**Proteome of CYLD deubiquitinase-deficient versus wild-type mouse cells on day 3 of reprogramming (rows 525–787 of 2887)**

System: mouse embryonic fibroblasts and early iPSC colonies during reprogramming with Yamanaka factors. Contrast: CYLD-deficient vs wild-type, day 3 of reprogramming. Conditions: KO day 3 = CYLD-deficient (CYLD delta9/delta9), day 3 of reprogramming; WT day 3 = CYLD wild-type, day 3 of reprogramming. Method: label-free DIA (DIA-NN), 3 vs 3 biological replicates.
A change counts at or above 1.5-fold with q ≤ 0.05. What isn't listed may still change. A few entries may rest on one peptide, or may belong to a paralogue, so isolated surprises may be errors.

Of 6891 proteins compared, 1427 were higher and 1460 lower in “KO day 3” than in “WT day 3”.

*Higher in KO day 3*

| Symbol | Protein name | Fold | Consistent replicates |
| --- | --- | --- | --- |
| Serpine2 | Glia-derived nexin | 2.4× | 3/3 |
| Rnase4 | Ribonuclease 4 | 2.4× | 3/3 |
| Cox5a | Cytochrome c oxidase subunit 5A, mitochondrial | 2.4× | 3/3 |
| Aldh5a1 | Succinate-semialdehyde dehydrogenase, mitochondrial | 2.4× | 3/3 |
| Gde1 | Glycerophosphodiester phosphodiesterase 1 | 2.4× | 3/3 |
| Lyrm4 | LYR motif-containing protein 4 | 2.4× | 3/3 |
| Cox5b | Cytochrome c oxidase subunit 5B, mitochondrial | 2.4× | 3/3 |
| Ei24 | Etoposide-induced protein 2.4 | 2.4× | 3/3 |
| Ndufa11 | NADH dehydrogenase [ubiquinone] 1 alpha subcomplex subunit 11 | 2.4× | 3/3 |
| Tnfrsf22 | Tumor necrosis factor receptor superfamily member 22 | 2.4× | 3/3 |
| Mcam | Cell surface glycoprotein MUC18 | 2.4× | 3/3 |
| Plat | Tissue-type plasminogen activator | 2.4× | 3/3 |
| Nadk2 | NAD kinase 2, mitochondrial | 2.4× | 3/3 |
| Abcd4 | Lysosomal cobalamin transporter ABCD4 | 2.4× | 3/3 |
| Tmem160 | Transmembrane protein 160 | 2.4× | 3/3 |
| Cav2 | Caveolin-2 | 2.4× | 3/3 |
| Msrb2 | Methionine-R-sulfoxide reductase B2, mitochondrial | 2.4× | 3/3 |
| Mrpl12 | Large ribosomal subunit protein bL12m | 2.4× | 3/3 |
| Tmem19 | Transmembrane protein 19 | 2.4× | 3/3 |
| Atp5pd | ATP synthase peripheral stalk subunit d, mitochondrial | 2.4× | 3/3 |
| Slc25a24 | Mitochondrial adenyl nucleotide antiporter SLC25A24 | 2.4× | 3/3 |
| Thbd | Thrombomodulin | 2.4× | 3/3 |
| B4gat1 | Beta-1,4-glucuronyltransferase 1 | 2.4× | 3/3 |
| Insr | Insulin receptor | 2.4× | 3/3 |
| Hsd17b10 | 3-hydroxyacyl-CoA dehydrogenase type-2 | 2.4× | 3/3 |
| Atp5if1 | ATPase inhibitor, mitochondrial | 2.4× | 3/3 |
| Marcks | Myristoylated alanine-rich C-kinase substrate | 2.4× | 3/3 |
| Hmgcl | Hydroxymethylglutaryl-CoA lyase, mitochondrial | 2.4× | 3/3 |
| Tpbg | Trophoblast glycoprotein | 2.4× | 3/3 |
| Fzd7 | Frizzled-7 | 2.4× | 3/3 |
| Tmem205 | Transmembrane protein 205 | 2.4× | 3/3 |
| Cpe | Carboxypeptidase E | 2.4× | 3/3 |
| Fbxl20 | F-box/LRR-repeat protein 20 | 2.4× | 3/3 |
| Itm2c | Integral membrane protein 2C | 2.4× | 3/3 |
| Grn | Progranulin | 2.4× | 3/3 |
| Glmp | Glycosylated lysosomal membrane protein | 2.4× | 3/3 |
| Glb1 | Beta-galactosidase | 2.4× | 3/3 |
| Tmed4/Tmed9 | Transmembrane emp24 domain-containing protein 4 | 2.4× | 3/3 |
| Uqcrq | Cytochrome b-c1 complex subunit 8 | 2.3× | 3/3 |
| Mtch2 | Mitochondrial carrier homolog 2 | 2.3× | 3/3 |
| Itpr1/Itpr3/Itpr2 | Inositol 1,4,5-trisphosphate-gated calcium channel ITPR1 | 2.3× | 3/3 |
| App | Amyloid-beta precursor protein | 2.3× | 3/3 |
| Atp6ap2 | Renin receptor | 2.3× | 3/3 |
| Aldh1l1 | Cytosolic 10-formyltetrahydrofolate dehydrogenase | 2.3× | 3/3 |
| Manea | Glycoprotein endo-alpha-1,2-mannosidase | 2.3× | 3/3 |
| Rpe65 | Retinoid isomerohydrolase | 2.3× | 3/3 |
| B3gat3 | Galactosylgalactosylxylosylprotein 3-beta-glucuronosyltransferase 3 | 2.3× | 3/3 |
| Cyb5a | Cytochrome b5 | 2.3× | 3/3 |
| Uqcrb | Cytochrome b-c1 complex subunit 7 | 2.3× | 3/3 |
| Acot9 | Acyl-coenzyme A thioesterase 9, mitochondrial | 2.3× | 3/3 |
| Atl3 | Atlastin-3 | 2.3× | 3/3 |
| Tomm20 | Mitochondrial import receptor subunit TOM20 homolog | 2.3× | 3/3 |
| Flot2 | Flotillin-2 | 2.3× | 3/3 |
| Yipf4 | Protein YIPF4 | 2.3× | 3/3 |
| Ndufs8 | NADH dehydrogenase [ubiquinone] iron-sulfur protein 8, mitochondrial | 2.3× | 3/3 |
| Fkbp7 | Peptidyl-prolyl cis-trans isomerase FKBP7 | 2.3× | 3/3 |
| Leprot | Leptin receptor gene-related protein | 2.3× | 3/3 |
| Sdf4 | 45 kDa calcium-binding protein | 2.3× | 3/3 |
| Tfpi | Tissue factor pathway inhibitor | 2.3× | 3/3 |
| Ftl1 | Ferritin light chain 1 | 2.3× | 3/3 |
| Mlec | Malectin | 2.3× | 3/3 |
| Sqor | Sulfide:quinone oxidoreductase, mitochondrial | 2.3× | 3/3 |
| Abcb10 | ATP-binding cassette sub-family B member 10, mitochondrial | 2.3× | 3/3 |
| Cyb5r1 | NADH-cytochrome b5 reductase 1 | 2.3× | 3/3 |
| Pdk1/Pdk3 | [Pyruvate dehydrogenase (acetyl-transferring)] kinase isozyme 1, mitochondrial | 2.3× | 3/3 |
| Gnb4/Gnb1/Gnb2 | Guanine nucleotide-binding protein subunit beta-4 | 2.3× | 3/3 |
| Atp6v0c | V-type proton ATPase 16 kDa proteolipid subunit c | 2.3× | 3/3 |
| Arsa | Arylsulfatase A | 2.3× | 3/3 |
| Acsf2 | Medium-chain acyl-CoA ligase ACSF2, mitochondrial | 2.3× | 3/3 |
| Clstn3 | Calsyntenin-3 | 2.3× | 3/3 |
| Tor1aip1 | Torsin-1A-interacting protein 1 | 2.3× | 3/3 |
| Plxdc2 | Plexin domain-containing protein 2 | 2.3× | 3/3 |
| P2rx4 | P2X purinoceptor 4 | 2.3× | 3/3 |
| Fv4 | Retrovirus-related Env polyprotein from Fv-4 locus | 2.3× | 3/3 |
| Ddias | DNA damage-induced apoptosis suppressor protein | 2.3× | 3/3 |
| Clcn7 | H(+)/Cl(-) exchange transporter 7 | 2.3× | 3/3 |
| Atp7a | Copper-transporting ATPase 1 | 2.3× | 3/3 |
| Slc35f6 | Solute carrier family 35 member F6 | 2.3× | 3/3 |
| Aplp2 | Amyloid beta precursor like protein 2 | 2.3× | 3/3 |
| Tstd3 | Thiosulfate sulfurtransferase/rhodanese-like domain-containing protein 3 | 2.3× | 3/3 |
| Tcirg1 | V-type proton ATPase subunit a | 2.3× | 3/3 |
| Abhd10 | Palmitoyl-protein thioesterase ABHD10, mitochondrial | 2.3× | 3/3 |
| Mcfd2 | Multiple coagulation factor deficiency protein 2 homolog | 2.3× | 3/3 |
| Ivd | Isovaleryl-CoA dehydrogenase, mitochondrial | 2.3× | 3/3 |
| Tmem126a | Transmembrane protein 126A | 2.3× | 3/3 |
| Helz2 | 3'-5' exoribonuclease HELZ2 | 2.3× | 3/3 |
| Hm13 | Signal peptide peptidase | 2.2× | 3/3 |
| Slc25a40 | Mitochondrial glutathione transporter SLC25A40 | 2.2× | 3/3 |
| Ctsa | Lysosomal protective protein | 2.2× | 3/3 |
| Thnsl1 | Threonine synthase-like 1 | 2.2× | 3/3 |
| Mrc2 | C-type mannose receptor 2 | 2.2× | 3/3 |
| Nfu1 | NFU1 iron-sulfur cluster scaffold homolog, mitochondrial | 2.2× | 3/3 |
| F2r | Proteinase-activated receptor 1 | 2.2× | 3/3 |
| Nnt | NAD(P) transhydrogenase, mitochondrial | 2.2× | 3/3 |
| Dpm3 | Dolichol-phosphate mannosyltransferase subunit 3 | 2.2× | 3/3 |
| Calu | Calumenin | 2.2× | 3/3 |
| Saraf | Store-operated calcium entry-associated regulatory factor | 2.2× | 3/3 |
| Xxylt1 | Xyloside xylosyltransferase 1 | 2.2× | 3/3 |
| Fam210a | Protein FAM210A | 2.2× | 3/3 |
| Tor1b | Torsin-1B | 2.2× | 3/3 |
| Golm2 | Protein GOLM2 | 2.2× | 3/3 |
| Slc25a17 | Peroxisomal membrane protein PMP34 | 2.2× | 3/3 |
| Adam9 | Disintegrin and metalloproteinase domain-containing protein 9 | 2.2× | 3/3 |
| Foxred1 | FAD-dependent oxidoreductase domain-containing protein 1 | 2.2× | 3/3 |
| Ckap4 | Cytoskeleton-associated protein 4 | 2.2× | 3/3 |
| Ndufa2 | NADH dehydrogenase [ubiquinone] 1 alpha subcomplex subunit 2 | 2.2× | 3/3 |
| Fam162a | Protein FAM162A | 2.2× | 3/3 |
| Ncstn | Nicastrin | 2.2× | 3/3 |
| Ephb6/Ephb3 | Ephrin type-B receptor 6 | 2.2× | 3/3 |
| Nt5dc2 | 5'-nucleotidase domain-containing 2 | 2.2× | 3/3 |
| Mdh2 | Malate dehydrogenase, mitochondrial | 2.2× | 3/3 |
| Nes | Nestin | 2.2× | 3/3 |
| Lrrc15 | Leucine-rich repeat-containing protein 15 | 2.2× | 3/3 |
| Col4a2 | Collagen alpha-2(IV) chain | 2.2× | 3/3 |
| Cdh3 | Cadherin-3 | 2.2× | 3/3 |
| Mfsd2a | Sodium-dependent lysophosphatidylcholine symporter 1 | 2.2× | 3/3 |
| Loxl1 | Lysyl oxidase homolog 1 | 2.2× | 3/3 |
| Cadm3 | Cell adhesion molecule 3 | 2.2× | 3/3 |
| Pacc1 | Proton-activated chloride channel | 2.2× | 3/3 |
| Rap2c | Ras-related protein Rap-2c | 2.2× | 3/3 |
| Dnajc5 | DnaJ homolog subfamily C member 5 | 2.2× | 3/3 |
| Mrpl50 | Large ribosomal subunit protein mL50 | 2.2× | 3/3 |
| H2ax/H2ac21 | Histone H2AX | 2.2× | 3/3 |
| Rcn3 | Reticulocalbin-3 | 2.2× | 3/3 |
| Col4a3 | Collagen alpha-3(IV) chain | 2.2× | 3/3 |
| Cd248 | Endosialin | 2.2× | 3/3 |
| Esyt1 | Extended synaptotagmin-1 | 2.2× | 3/3 |
| Ndufa8 | NADH dehydrogenase [ubiquinone] 1 alpha subcomplex subunit 8 | 2.2× | 3/3 |
| Man2a1 | Alpha-mannosidase 2 | 2.2× | 3/3 |
| Gpr180 | Integral membrane protein GPR180 | 2.2× | 3/3 |
| Ghitm | Growth hormone-inducible transmembrane protein | 2.2× | 3/3 |
| Slc11a2 | Natural resistance-associated macrophage protein 2 | 2.2× | 3/3 |

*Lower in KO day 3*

| Gene | Protein name | Fold | Consistent replicates |
| --- | --- | --- | --- |
| Limd1 | LIM domain-containing protein 1 | 2.5× | 3/3 |
| Hmces | Abasic site processing protein HMCES | 2.5× | 3/3 |
| Chml | Rab proteins geranylgeranyltransferase component A 2 | 2.5× | 3/3 |
| Bcat1 | Branched-chain-amino-acid aminotransferase, cytosolic | 2.5× | 3/3 |
| Mex3c | RNA-binding E3 ubiquitin-protein ligase MEX3C | 2.5× | 3/3 |
| Txndc17 | Thioredoxin domain-containing protein 17 | 2.5× | 3/3 |
| Nudt3 | Diphosphoinositol polyphosphate phosphohydrolase 1 | 2.5× | 3/3 |
| Dusp19 | Dual specificity protein phosphatase 19 | 2.5× | 3/3 |
| Pacs2 | Phosphofurin acidic cluster sorting protein 2 | 2.5× | 2/2 |
| Blmh | Bleomycin hydrolase | 2.5× | 3/3 |
| Dut | Deoxyuridine 5'-triphosphate nucleotidohydrolase | 2.5× | 3/3 |
| Pgk2/Pgk1 | Phosphoglycerate kinase 2 | 2.5× | 3/3 |
| Psme3ip1 | PSME3-interacting protein | 2.5× | 3/3 |
| Lta4h | Leukotriene A-4 hydrolase | 2.5× | 3/3 |
| Hmgb3 | High mobility group protein B3 | 2.5× | 3/3 |
| Hirip3 | HIRA-interacting protein 3 | 2.5× | 3/3 |
| Hars1 | Histidine--tRNA ligase, cytoplasmic | 2.5× | 3/3 |
| Pycr3 | Pyrroline-5-carboxylate reductase 3 | 2.5× | 3/3 |
| Cfap418 | Cilia- and flagella-associated protein 418 | 2.5× | 3/3 |
| Rabggta | Geranylgeranyl transferase type-2 subunit alpha | 2.5× | 3/3 |
| Ublcp1 | Ubiquitin-like domain-containing CTD phosphatase 1 | 2.5× | 3/3 |
| Sgf29 | SAGA-associated factor 29 | 2.5× | 3/3 |
| Dusp12 | Dual specificity protein phosphatase 12 | 2.5× | 3/3 |
| Gclc | Glutamate--cysteine ligase catalytic subunit | 2.5× | 3/3 |
| Ddhd1 | Phospholipase DDHD1 | 2.5× | 3/3 |
| Q9CRC3 | UPF0235 protein C15orf40 homolog | 2.5× | 3/3 |
| Zwilch | Protein zwilch homolog | 2.5× | 3/3 |
| Sec14l1 | SEC14-like protein 1 | 2.5× | 3/3 |
| Lrrc42 | Leucine-rich repeat-containing protein 42 | 2.5× | 3/3 |
| Znf692 | Zinc finger protein 692 | 2.5× | 3/3 |
| Rnaseh2b | Ribonuclease H2 subunit B | 2.5× | 3/3 |
| Ube2k | Ubiquitin-conjugating enzyme E2 K | 2.5× | 3/3 |
| Fam193b | Protein FAM193B | 2.5× | 3/3 |
| Rbx1 | E3 ubiquitin-protein ligase RBX1 | 2.5× | 3/3 |
| Pgm3 | Phosphoacetylglucosamine mutase | 2.5× | 3/3 |
| Txnrd1 | Thioredoxin reductase 1, cytoplasmic | 2.4× | 3/3 |
| N4bp2 | NEDD4-binding protein 2 | 2.4× | 3/3 |
| Ube2b | Ubiquitin-conjugating enzyme E2 B | 2.4× | 3/3 |
| Tti2 | TELO2-interacting protein 2 | 2.4× | 2/2 |
| Dgcr2 | Integral membrane protein DGCR2/IDD | 2.4× | 3/3 |
| Pfn1 | Profilin-1 | 2.4× | 3/3 |
| Smyd5 | Protein-lysine N-trimethyltransferase SMYD5 | 2.4× | 3/3 |
| Vps37a | Vacuolar protein sorting-associated protein 37A | 2.4× | 3/3 |
| Impa1 | Inositol monophosphatase 1 | 2.4× | 3/3 |
| Tma7 | Translation machinery-associated protein 7 | 2.4× | 3/3 |
| Gmppb | Mannose-1-phosphate guanylyltransferase catalytic subunit beta | 2.4× | 3/3 |
| Nedd8 | Ubiquitin-like protein NEDD8 | 2.4× | 3/3 |
| Pcnp | PEST proteolytic signal-containing nuclear protein | 2.4× | 3/3 |
| Ubfd1 | Ubiquitin domain-containing protein UBFD1 | 2.4× | 3/3 |
| Cars1 | Cysteine--tRNA ligase, cytoplasmic | 2.4× | 3/3 |
| Egln1 | Egl nine homolog 1 | 2.4× | 3/3 |
| Pgam1 | Phosphoglycerate mutase 1 | 2.4× | 3/3 |
| Arih2 | E3 ubiquitin-protein ligase ARIH2 | 2.4× | 3/3 |
| L1td1 | LINE-1 type transposase domain-containing protein 1 | 2.4× | 3/3 |
| Sgtb | Small glutamine-rich tetratricopeptide repeat-containing protein beta | 2.4× | 3/3 |
| Ube2s | Ubiquitin-conjugating enzyme E2 S | 2.4× | 3/3 |
| Tubgcp4 | Gamma-tubulin complex component 4 | 2.4× | 2/2 |
| Ipo5 | Importin-5 | 2.4× | 3/3 |
| Ddt | D-dopachrome decarboxylase | 2.4× | 3/3 |
| Cops7a | COP9 signalosome complex subunit 7a | 2.4× | 3/3 |
| Pmvk | Phosphomevalonate kinase | 2.4× | 3/3 |
| Scrn2 | Secernin-2 | 2.4× | 3/3 |
| Tubb4a | Tubulin beta-4A chain | 2.4× | 3/3 |
| Znf706 | Zinc finger protein 706 | 2.4× | 3/3 |
| Polr3g | DNA-directed RNA polymerase III subunit RPC7 | 2.4× | 3/3 |
| Acy1 | Aminoacylase-1 | 2.4× | 3/3 |
| Eppk1 | Epiplakin | 2.4× | 3/3 |
| Ppid | Peptidyl-prolyl cis-trans isomerase D | 2.4× | 3/3 |
| Ngly1 | Peptide-N(4)-(N-acetyl-beta-glucosaminyl)asparagine amidase | 2.4× | 3/3 |
| Tsr3 | 18S rRNA aminocarboxypropyltransferase | 2.4× | 3/3 |
| Nudcd3 | NudC domain-containing protein 3 | 2.4× | 3/3 |
| Nat9 | Alpha/beta-tubulin-N-acetyltransferase 9 | 2.4× | 3/3 |
| Rpap1 | RNA polymerase II-associated protein 1 | 2.4× | 3/3 |
| Selenoh | Selenoprotein H | 2.4× | 3/3 |
| Mthfsd | Methenyltetrahydrofolate synthase domain-containing protein | 2.4× | 3/3 |
| Ldha | L-lactate dehydrogenase A chain | 2.4× | 3/3 |
| Hsp90aa1/Hsp90ab1 | Heat shock protein HSP 90-alpha | 2.4× | 3/3 |
| Pgk1 | Phosphoglycerate kinase 1 | 2.4× | 3/3 |
| Igbp1 | Immunoglobulin-binding protein 1 | 2.4× | 3/3 |
| Bach1 | Transcription regulator protein BACH1 | 2.4× | 3/3 |
| Pebp1 | Phosphatidylethanolamine-binding protein 1 | 2.4× | 3/3 |
| Elavl2 | ELAV-like protein 2 | 2.3× | 3/3 |
| Ppp6r3 | Serine/threonine-protein phosphatase 6 regulatory subunit 3 | 2.3× | 3/3 |
| Eif4b | Eukaryotic translation initiation factor 4B | 2.3× | 3/3 |
| Casc3 | Protein CASC3 | 2.3× | 3/3 |
| Scrn3 | Secernin-3 | 2.3× | 3/3 |
| Tbc1d20 | TBC1 domain family member 20 | 2.3× | 2/2 |
| Osbpl10 | Oxysterol-binding protein-related protein 10 | 2.3× | 2/2 |
| Tarbp2 | RISC-loading complex subunit TARBP2 | 2.3× | 3/3 |
| Adprs | ADP-ribosylhydrolase ARH3 | 2.3× | 3/3 |
| Lig1 | DNA ligase 1 | 2.3× | 3/3 |
| Faap100 | Fanconi anemia core complex-associated protein 100 | 2.3× | 3/3 |
| Gss | Glutathione synthetase | 2.3× | 3/3 |
| Pak3/Pak2 | Serine/threonine-protein kinase PAK 3 | 2.3× | 3/3 |
| Pdap1 | 28 kDa heat- and acid-stable phosphoprotein | 2.3× | 3/3 |
| Bub1b | Mitotic checkpoint serine/threonine-protein kinase BUB1 beta | 2.3× | 3/3 |
| Rnf8 | E3 ubiquitin-protein ligase RNF8 | 2.3× | 3/3 |
| Pfdn1 | Prefoldin subunit 1 | 2.3× | 2/2 |
| Ykt6 | Synaptobrevin homolog YKT6 | 2.3× | 3/3 |
| Wasl | Actin nucleation-promoting factor WASL | 2.3× | 3/3 |
| Ctu1 | Cytoplasmic tRNA 2-thiolation protein 1 | 2.3× | 3/3 |
| Plcg2 | 1-phosphatidylinositol 4,5-bisphosphate phosphodiesterase gamma-2 | 2.3× | 3/3 |
| Psmg3 | Proteasome assembly chaperone 3 | 2.3× | 3/3 |
| Ccdc174 | Coiled-coil domain-containing protein 174 | 2.3× | 3/3 |
| Idh1 | Isocitrate dehydrogenase [NADP] cytoplasmic | 2.3× | 3/3 |
| Pak4 | Serine/threonine-protein kinase PAK 4 | 2.3× | 3/3 |
| Pawr | PRKC apoptosis WT1 regulator protein | 2.3× | 3/3 |
| Rnf10 | E3 ubiquitin-protein ligase RNF10 | 2.3× | 2/2 |
| Akr1b1 | Aldo-keto reductase family 1 member B1 | 2.3× | 3/3 |
| Eno3 | Beta-enolase | 2.3× | 3/3 |
| Me1 | NADP-dependent malic enzyme | 2.3× | 3/3 |
| Znhit2 | Zinc finger HIT domain-containing protein 2 | 2.3× | 2/2 |
| Ube2n | Ubiquitin-conjugating enzyme E2 N | 2.3× | 3/3 |
| Aldoc/Aldoa | Fructose-bisphosphate aldolase C | 2.3× | 3/3 |
| Dnajc21 | DnaJ homolog subfamily C member 21 | 2.3× | 3/3 |
| Cep250 | Centrosome-associated protein CEP250 | 2.3× | 3/3 |
| Ndrg1 | Protein NDRG1 | 2.3× | 3/3 |
| Pde4dip | Myomegalin | 2.3× | 3/3 |
| Tkt | Transketolase | 2.3× | 3/3 |
| Ilkap | Integrin-linked kinase-associated serine/threonine phosphatase 2C | 2.3× | 3/3 |
| Zyg11b | Protein zyg-11 homolog B | 2.3× | 3/3 |
| Trim26 | Tripartite motif-containing protein 26 | 2.3× | 3/3 |
| Ubtd2 | Ubiquitin domain-containing protein 2 | 2.3× | 3/3 |
| Fam114a2 | Protein FAM114A2 | 2.3× | 3/3 |
| Tssc4 | U5 small nuclear ribonucleoprotein TSSC4 | 2.3× | 3/3 |
| Nucks1 | Nuclear ubiquitous casein and cyclin-dependent kinase substrate 1 | 2.3× | 3/3 |
| Pik3cb | Phosphatidylinositol 4,5-bisphosphate 3-kinase catalytic subunit beta isoform | 2.3× | 2/2 |
| Sh3pxd2b | SH3 and PX domain-containing protein 2B | 2.3× | 3/3 |
| Fbxo42 | F-box only protein 42 | 2.3× | 3/3 |
| Ppme1 | Protein phosphatase methylesterase 1 | 2.3× | 3/3 |
| Enoph1 | Enolase-phosphatase E1 | 2.3× | 3/3 |